TCDM_04803 (Abnormal spindle-like microcephaly-associated protein ASH domain-containing protein), Trypanosoma cruzi [V5BKC9]

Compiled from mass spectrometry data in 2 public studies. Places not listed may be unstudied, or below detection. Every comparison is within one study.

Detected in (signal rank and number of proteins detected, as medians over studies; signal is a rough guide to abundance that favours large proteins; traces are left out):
* cultured cells  #1700 of 3500 (2 studies, 1600 to 1700)

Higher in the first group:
* metacyclic trypomastigotes vs epimastigotes, in Trypanosoma cruzi Sylvio X10 metacyclic trypomastigotes purified from culture vs Trypanosoma cruzi Sylvio X10 epimastigotes from axenic culture: 2.4× (n=4)
* cell-derived trypomastigotes vs epimastigotes, in Trypanosoma cruzi Sylvio X10 cell culture-derived trypomastigotes from infected H9-C2 cardiomyocyte cultures vs Trypanosoma cruzi Sylvio X10 epimastigotes from axenic culture: 2.1× (n=4)